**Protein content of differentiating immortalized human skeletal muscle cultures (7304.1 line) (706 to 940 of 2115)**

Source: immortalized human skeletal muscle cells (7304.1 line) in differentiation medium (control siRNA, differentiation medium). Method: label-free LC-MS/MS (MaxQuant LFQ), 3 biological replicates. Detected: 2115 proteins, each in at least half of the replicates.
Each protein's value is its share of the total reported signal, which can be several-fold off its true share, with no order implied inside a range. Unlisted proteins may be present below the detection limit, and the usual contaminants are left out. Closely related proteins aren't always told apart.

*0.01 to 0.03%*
gene	protein id	name
ACOT2/ACOT1	P49753	Acyl-coenzyme A thioesterase 2, mitochondrial
ACOT7	O00154	Cytosolic acyl coenzyme A thioester hydrolase
ACSL3	O95573	Fatty acid CoA ligase Acsl3
ADSL	P30566	Adenylosuccinate lyase
AIFM1	O95831	Apoptosis-inducing factor 1, mitochondrial
AIMP1	Q12904	Aminoacyl tRNA synthase complex-interacting multifunctional protein 1
AK3	Q9UIJ7	GTP:AMP phosphotransferase AK3, mitochondrial
AKR7A2	O43488	Aflatoxin B1 aldehyde reductase member 2
ALPL	P05186	Alkaline phosphatase, tissue-nonspecific isozyme
AP1M1	Q9BXS5	AP-1 complex subunit mu-1
AP3B1	O00203	AP-3 complex subunit beta-1
AP3D1	O14617	AP-3 complex subunit delta-1
APEH	P13798	Acylamino-acid-releasing enzyme
ARF4	P18085	ADP-ribosylation factor 4
ARHGAP1	Q07960	Rho GTPase-activating protein 1
ASNS	P08243	Asparagine synthetase [glutamine-hydrolyzing]
ATL3	Q6DD88	Atlastin-3
ATP5MG	O75964	ATP synthase F(0) complex subunit g, mitochondrial
ATP6V1B2	P21281	V-type proton ATPase subunit B, brain isoform
ATXN10	Q9UBB4	Ataxin-10
BAX	Q07812	Apoptosis regulator BAX
BCAT1	P54687	Branched-chain-amino-acid aminotransferase, cytosolic
BLVRA	P53004	Biliverdin reductase A
BSG	P35613	Basigin
CAD	P27708	Multifunctional protein CAD
CAPZA2	P47755	F-actin-capping protein subunit alpha-2
CARM1	Q86X55	Histone-arginine methyltransferase CARM1
CARS1	P49589	Cysteine--tRNA ligase, cytoplasmic
CAST	P20810	Calpastatin
CD81	P60033	CD81 antigen
CDH15	P55291	Cadherin-15
CELF2	O95319	CUGBP Elav-like family member 2
CKAP5	Q14008	Cytoskeleton-associated protein 5
CNDP2	Q96KP4	Cytosolic non-specific dipeptidase
COL3A1	P02461	Collagen alpha-1(III) chain
COL6A1	P12109	Collagen alpha-1(VI) chain
COPE	O14579	Coatomer subunit epsilon
COPZ1	P61923	Coatomer subunit zeta-1
CORO1B	Q9BR76	Coronin-1B
COTL1	Q14019	Coactosin-like protein
CPSF6	Q16630	Cleavage and polyadenylation specificity factor subunit 6
CSDE1	O75534	Cold shock domain-containing protein E1
CTNND1	O60716	Catenin delta-1
CTSA	P10619	Lysosomal protective protein
CYRIB	Q9NUQ9	CYFIP-related Rac1 interactor B
DCPS	Q96C86	m7GpppX diphosphatase
DDT/DDTL	P30046	D-dopachrome decarboxylase
DTYMK	P23919	Thymidylate kinase
DYNC1I2	Q13409	Cytoplasmic dynein 1 intermediate chain 2
DYNLRB1	Q9NP97	Dynein light chain roadblock-type 1
EDC4	Q6P2E9	Enhancer of mRNA-decapping protein 4
EDF1	O60869	Endothelial differentiation-related factor 1
EIF2S2	P20042	Eukaryotic translation initiation factor 2 subunit 2
EIF4A2	Q14240	Eukaryotic initiation factor 4A-II
EIF4A3	P38919	Eukaryotic initiation factor 4A-III
EIF4B	P23588	Eukaryotic translation initiation factor 4B
EIF5	P55010	Eukaryotic translation initiation factor 5
EIF5B	O60841	Eukaryotic translation initiation factor 5B
EIF6	P56537	Eukaryotic translation initiation factor 6
ENO3	P13929	Beta-enolase
EPS8	Q12929	Epidermal growth factor receptor kinase substrate 8
ETF1	P62495	Eukaryotic peptide chain release factor subunit 1
FDPS	P14324	Farnesyl pyrophosphate synthase
FHL1	Q13642	Four and a half LIM domains protein 1
FHL2	Q14192	Four and a half LIM domains protein 2
FLII	Q13045	Protein flightless-1 homolog
FTL	P02792	Ferritin light chain
FXR1	P51114	RNA-binding protein FXR1
GAA	P10253	Lysosomal alpha-glucosidase
GALK1	P51570	Galactokinase
GALNT2	Q10471	Polypeptide N-acetylgalactosaminyltransferase 2
GATD3	P0DPI2	Glutamine amidotransferase-like class 1 domain-containing protein 3, mitochondrial
GLB1	P16278	Beta-galactosidase
GLS	O94925	Glutaminase kidney isoform, mitochondrial
GLUL	P15104	Glutamine synthetase
GMPS	P49915	GMP synthase [glutamine-hydrolyzing]
GNB1	P62873	Guanine nucleotide-binding protein G(I)/G(S)/G(T) subunit beta-1
GNS	P15586	N-acetylglucosamine-6-sulfatase
GRHPR	Q9UBQ7	Glyoxylate reductase/hydroxypyruvate reductase
GSTK1	Q9Y2Q3	Glutathione S-transferase kappa 1
HADH	Q16836	Hydroxyacyl-coenzyme A dehydrogenase, mitochondrial
HEXB	P07686	Beta-hexosaminidase subunit beta
HNRNPA3	P51991	Heterogeneous nuclear ribonucleoprotein A3
HNRNPC	P07910	Heterogeneous nuclear ribonucleoproteins C1/C2
IARS2	Q9NSE4	Isoleucine--tRNA ligase, mitochondrial
IGF2R	P11717	Cation-independent mannose-6-phosphate receptor
IPO4	Q8TEX9	Importin-4
ITGAV	P06756	Integrin alpha-V
ITGB5	P18084	Integrin beta-5
KCTD12	Q96CX2	BTB/POZ domain-containing protein KCTD12
LAMP1	P11279	Lysosome-associated membrane glycoprotein 1
LAP3	P28838	Cytosol aminopeptidase
LGALS3	P17931	Galectin-3
LIMS1/LIMS2	P48059	LIM and senescent cell antigen-like-containing domain protein 1
LMO7	Q8WWI1	LIM domain only protein 7
LONP1	P36776	Lon protease homolog, mitochondrial
MANF	P55145	Mesencephalic astrocyte-derived neurotrophic factor
MAP2K1	Q02750	Dual specificity mitogen-activated protein kinase kinase 1
MAT2B	Q9NZL9	Methionine adenosyltransferase 2 subunit beta
MCM7	P33993	DNA replication licensing factor MCM7
MTAP	Q13126	S-methyl-5'-thioadenosine phosphorylase
MYDGF	Q969H8	Myeloid-derived growth factor
MYL11	Q96A32	Myosin regulatory light chain 11
NAA15	Q9BXJ9	N-alpha-acetyltransferase 15, NatA auxiliary subunit
NCKAP1	Q9Y2A7	Nck-associated protein 1
NNT	Q13423	NAD(P) transhydrogenase, mitochondrial
NQO1	P15559	NAD(P)H dehydrogenase [quinone] 1
NUDC	Q9Y266	Nuclear migration protein nudC
NUP93	Q8N1F7	Nuclear pore complex protein Nup93
OAT	P04181	Ornithine aminotransferase, mitochondrial
OTUB1	Q96FW1	Ubiquitin thioesterase OTUB1
PACSIN2	Q9UNF0	Protein kinase C and casein kinase substrate in neurons protein 2
PAFAH1B1	P43034	Platelet-activating factor acetylhydrolase IB subunit beta
PC	P11498	Pyruvate carboxylase, mitochondrial
PDCD6	O75340	Programmed cell death protein 6
PDHB	P11177	Pyruvate dehydrogenase E1 component subunit beta, mitochondrial
PFAS	O15067	Phosphoribosylformylglycinamidine synthase
PFDN2	Q9UHV9	Prefoldin subunit 2
PGM2	Q96G03	Phosphopentomutase
PGRMC2	O15173	Membrane-associated progesterone receptor component 2
PHGDH	O43175	D-3-phosphoglycerate dehydrogenase
PHPT1	Q9NRX4	14 kDa phosphohistidine phosphatase
PITRM1	Q5JRX3	Presequence protease, mitochondrial
PLOD3	O60568	Multifunctional procollagen lysine hydroxylase and glycosyltransferase LH3
POFUT1	Q9H488	GDP-fucose protein O-fucosyltransferase 1
PPM1G	O15355	Protein phosphatase 1G
PPME1	Q9Y570	Protein phosphatase methylesterase 1
PPP1R14B	Q96C90	Protein phosphatase 1 regulatory subunit 14B
PPP1R7	Q15435	Protein phosphatase 1 regulatory subunit 7
PPP3CA	Q08209	Protein phosphatase 3 catalytic subunit alpha
PSMB4	P28070	Proteasome subunit beta type-4
PSMD14	O00487	26S proteasome non-ATPase regulatory subunit 14
PSPH	P78330	Phosphoserine phosphatase
PTGES3	Q15185	Prostaglandin E synthase 3
PTPN12	Q05209	Tyrosine-protein phosphatase non-receptor type 12
PUF60	Q9UHX1	Poly(U)-binding-splicing factor PUF60
PXN	P49023	Paxillin
RAB11B/RAB11A	Q15907	Ras-related protein Rab-11B
RAI14	Q9P0K7	Ankycorbin
RBBP7	Q16576	Histone-binding protein RBBP7
RPL9	P32969	Large ribosomal subunit protein uL6
RPS21	P63220	Small ribosomal subunit protein eS21
RPS5	P46782	Small ribosomal subunit protein uS7
S100A10	P60903	Protein S100-A10
SACM1L	Q9NTJ5	Phosphatidylinositol-3-phosphatase SAC1
SF1	Q15637	Splicing factor 1
SLIRP	Q9GZT3	SRA stem-loop-interacting RNA-binding protein, mitochondrial
SNRNP200	O75643	U5 small nuclear ribonucleoprotein 200 kDa helicase
SNRPD3	P62318	Small nuclear ribonucleoprotein Sm D3
SNRPN/SNRPB	P63162	Small nuclear ribonucleoprotein-associated protein N
SNX1	Q13596	Sorting nexin-1
SNX6	Q9UNH7	Sorting nexin-6
SRSF7	Q16629	Serine/arginine-rich splicing factor 7
SSR4	P51571	Translocon-associated protein subunit delta
SUCLA2	Q9P2R7	Succinate--CoA ligase [ADP-forming] subunit beta, mitochondrial
SUCLG1	P53597	Succinate--CoA ligase [ADP/GDP-forming] subunit alpha, mitochondrial
SUCLG2	Q96I99	Succinate--CoA ligase [GDP-forming] subunit beta, mitochondrial
TFG	Q92734	Protein TFG
THOP1	P52888	Thimet oligopeptidase
TMOD3	Q9NYL9	Tropomodulin-3
TMX3	Q96JJ7	Protein disulfide-isomerase TMX3
TNS3	Q68CZ2	Tensin-3
TP53I3	Q53FA7	Quinone oxidoreductase PIG3
TPD52L2	O43399	Tumor protein D54
TPP2	P29144	Tripeptidyl-peptidase 2
TSN	Q15631	Translin
TUBA4A	P68366	Tubulin alpha-4A chain
TWF1	Q12792	Twinfilin-1
TXNL1	O43396	Thioredoxin-like protein 1
UBAP2L	Q14157	Ubiquitin-associated protein 2-like
UBQLN1	Q9UMX0	Ubiquilin-1
UNC45B	Q8IWX7	Protein unc-45 homolog B
UPF1	Q92900	Regulator of nonsense transcripts 1
UQCRC1	P31930	Cytochrome b-c1 complex subunit 1, mitochondrial
UQCRC2	P22695	Cytochrome b-c1 complex subunit 2, mitochondrial
VAMP3	Q15836	Vesicle-associated membrane protein 3
VAT1	Q99536	Synaptic vesicle membrane protein VAT-1 homolog
VPS26A	O75436	Vacuolar protein sorting-associated protein 26A

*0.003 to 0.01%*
gene	protein id	protein
AHSA1	O95433	Activator of 90 kDa heat shock protein ATPase homolog 1
AIMP2	Q13155	Aminoacyl tRNA synthase complex-interacting multifunctional protein 2
ANXA7	P20073	Annexin A7
AP2A1	O95782	AP-2 complex subunit alpha-1
ASPH	Q12797	Aspartyl/asparaginyl beta-hydroxylase
ATP5IF1	Q9UII2	ATPase inhibitor, mitochondrial
ATP5PD	O75947	ATP synthase peripheral stalk subunit d, mitochondrial
ATP6V1A	P38606	V-type proton ATPase catalytic subunit A
CUL3	Q13618	Cullin-3
DDX1	Q92499	ATP-dependent RNA helicase DDX1
ECI1	P42126	Enoyl-CoA delta isomerase 1, mitochondrial
ESYT2	A0FGR8	Extended synaptotagmin-2
FARSA	Q9Y285	Phenylalanine--tRNA ligase alpha subunit
FEN1	P39748	Flap endonuclease 1
GET3	O43681	ATPase GET3
GPS1	Q13098	COP9 signalosome complex subunit 1
GSS	P48637	Glutathione synthetase
HCFC1	P51610	Host cell factor 1
HINT2	Q9BX68	Adenosine 5'-monophosphoramidase HINT2
HNRNPAB	Q99729	Heterogeneous nuclear ribonucleoprotein A/B
HSPB2	Q16082	Heat shock protein beta-2
IKBIP	Q70UQ0	Inhibitor of nuclear factor kappa-B kinase-interacting protein
ITGA3	P26006	Integrin alpha-3
MAGED2	Q9UNF1	Melanoma-associated antigen D2
MCM6	Q14566	DNA replication licensing factor MCM6
OXCT1	P55809	Succinyl-CoA:3-ketoacid coenzyme A transferase 1, mitochondrial
OXSR1	O95747	Serine/threonine-protein kinase OSR1
P3H1	Q32P28	Prolyl 3-hydroxylase 1
PAFAH1B3	Q15102	Platelet-activating factor acetylhydrolase IB subunit alpha1
PCK2	Q16822	Phosphoenolpyruvate carboxykinase [GTP], mitochondrial
PDLIM1	O00151	PDZ and LIM domain protein 1
PLD3	Q8IV08	5'-3' exonuclease PLD3
PPP1R12A	O14974	Protein phosphatase 1 regulatory subunit 12A
PRPF8	Q6P2Q9	Pre-mRNA-processing-splicing factor 8
PSMD9	O00233	26S proteasome non-ATPase regulatory subunit 9
PSME3	P61289	Proteasome activator complex subunit 3
PTK7	Q13308	Inactive tyrosine-protein kinase 7
RAB1B	Q9H0U4	Ras-related protein Rab-1B
RAPH1	Q70E73	Ras-associated and pleckstrin homology domains-containing protein 1
RPA1	P27694	Replication protein A 70 kDa DNA-binding subunit
RPS28	P62857	Small ribosomal subunit protein eS28
RRM1	P23921	Ribonucleoside-diphosphate reductase large subunit
SAE1	Q9UBE0	SUMO-activating enzyme subunit 1
SARNP	P82979	SAP domain-containing ribonucleoprotein
SEC13	P55735	Protein SEC13 homolog
SEC23IP	Q9Y6Y8	SEC23-interacting protein
SF3A1	Q15459	Splicing factor 3A subunit 1
SRI	P30626	Sorcin
SRP14	P37108	Signal recognition particle 14 kDa protein
SRP68	Q9UHB9	Signal recognition particle subunit SRP68
SRSF6	Q13247	Serine/arginine-rich splicing factor 6
STAT3	P40763	Signal transducer and activator of transcription 3
TBCB	Q99426	Tubulin-folding cofactor B
TCEAL3/TCEAL5	Q969E4	Transcription elongation factor A protein-like 3
TMED7	Q9Y3B3	Transmembrane emp24 domain-containing protein 7
TWF2	Q6IBS0	Twinfilin-2
UBE2M	P61081	NEDD8-conjugating enzyme Ubc12